Trim36 (E3 ubiquitin-protein ligase Trim36), Mus musculus

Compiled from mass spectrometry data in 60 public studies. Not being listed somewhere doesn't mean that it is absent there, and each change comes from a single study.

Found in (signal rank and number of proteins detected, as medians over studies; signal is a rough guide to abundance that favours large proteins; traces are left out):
- testis	rank 570 of 4000 (6 studies, 200 to 1300)
- round spermatids	rank 1100 of 6100 (2 studies, 1000 to 1200)
- dorsal root ganglion	rank 1400 of 7900 (3 studies, 1100 to 1500)
- colon epithelial cells	rank 2400 of 7300 (2 studies, 2400 to 2500)
- midbrain	rank 2100 of 5100 (1 study)
- sperm	rank 2300 of 4600 (2 studies, 2000 to 2500)
- neocortex	rank 2500 of 5100 (1 study)
- MIN6 cells	rank 3500 of 8300 (1 study)
- full-grown oocytes	rank 2500 of 4200 (1 study)
- oocytes	rank 2400 of 3700 (1 study)
- spermatocytes	rank 3300 of 7000 (1 study)
- late 2-cell embryo	rank 2900 of 5200 (2 studies, 2400 to 3400)
- retina	rank 3500 of 7300 (1 study)
- late 1-cell embryo	rank 3000 of 5200 (2 studies, 2800 to 3200)
- MII oocytes	rank 3200 of 5200 (2 studies, 2700 to 3600)
- MutuDC cells	rank 3600 of 6400 (1 study)
- spinal cord macrophages	rank 4200 of 8400 (1 study)
- microglia	rank 3600 of 6300 (7 studies, 1600 to 6600)
- astrocytes	rank 3500 of 5500 (1 study)
- striatum	rank 3700 of 5700 (3 studies, 2800 to 5100)
- sciatic nerve	rank 4000 of 6400 (5 studies, 2200 to 4600)
- brain	rank 4800 of 8500 (4 studies, 4400 to 5900)
- hippocampus	rank 4600 of 7600 (2 studies, 4000 to 5300)
- large intestine	rank 4600 of 7300 (1 study)
- mast cells	rank 4600 of 6600 (1 study)
- embryo head	rank 4900 of 7400 (1 study)
- cortical neurons	rank 5500 of 8600 (1 study)
- colon	rank 5800 of 9400 (2 studies, 5300 to 6300)
- CD8+ T cells	rank 5400 of 7700 (1 study)
- thalamus	rank 5700 of 8800 (1 study)

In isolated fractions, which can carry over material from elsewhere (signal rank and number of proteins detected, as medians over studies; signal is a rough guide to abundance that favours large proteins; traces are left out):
- testis, 80S ribosomes	rank 250 of 1400 (1 study)

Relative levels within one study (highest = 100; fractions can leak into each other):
- dorsal root ganglion 100, dorsal spinal cord 19, sciatic nerve 19
- fractions of neural stem cells: cytosol 100, whole 70, nucleus 38

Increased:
- Compound 27 Elovl1 inhibitor (5 days) vs vehicle [cytoplasmic fraction of bone marrow cells from INR leukemic mice co-cultured with bone marrow endothelial cells]: 3.4× (n=3)
- postnatal day 15 vs day 10 [oocytes isolated from mouse ovaries]: 3.3× (n=6)
- round spermatids vs late diplotene spermatocytes [sorted male germ cells from mouse testis]: 34× (n=3)
- 4 weeks vs 1 week of age [spleen of C57BL/6J mice]: 2.3× (n=10)

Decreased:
- TLR9 ligand added vs none, in wild-type B cells stimulated with anti-IgM and anti-CD40 [splenic CD23+ B cells from mice, purified and stimulated in vitro]: 1.6× (n=4)
- TLR9 ligand added vs none, in Rock1 knockout B cells stimulated with anti-IgM and anti-CD40 [splenic CD23+ B cells from mice, purified and stimulated in vitro]: 1.7× (n=4)
- wild-type C. rodentium-attached cells (6 dpi) vs uninfected [EpCAM+ colonic epithelial cells sorted from distal colon of C57BL/6 mice]: 1.9× (n=3)
- CRM12 C. rodentium-attached cells (6 dpi) vs uninfected [EpCAM+ colonic epithelial cells sorted from distal colon of C57BL/6 mice]: 1.8× (n=3)
- IgE, IL-4 and IL-33 vs untreated [cultured primary mouse mast cells]: 1.6× (n=4)
- 4F mini-oocytes (day 21) vs in vivo fully grown oocytes [oocyte-like cells (mini-oocytes) induced in culture from mouse embryonic stem cells vs fully grown oocytes collected from ovaries of mice]: 7.9× (n=3)
- 8F mini-oocytes (day 21) vs in vivo fully grown oocytes [oocyte-like cells (mini-oocytes) induced in culture from mouse embryonic stem cells vs fully grown oocytes collected from ovaries of mice]: 4.4× (n=3)
- Pkp2 conditional knockout vs control [right ventricle of mice]: 1.5× (n=5)
- human aromatase overexpression (AROM+) vs wild type [testis of 11-month-old male mice]: 2.5× (n=3)
- NHWD870 (4 mg/kg, 3 weeks) vs untreated [testis of six-week-old male C57 mice]: 1.6× (n=3)

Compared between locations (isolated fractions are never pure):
- dorsal spinal cord vs dorsal root ganglia [Mus musculus]: 5.2× lower (n=6)
- nucleus vs cytosol [mouse neural stem cells]: 2.4× lower (n=4)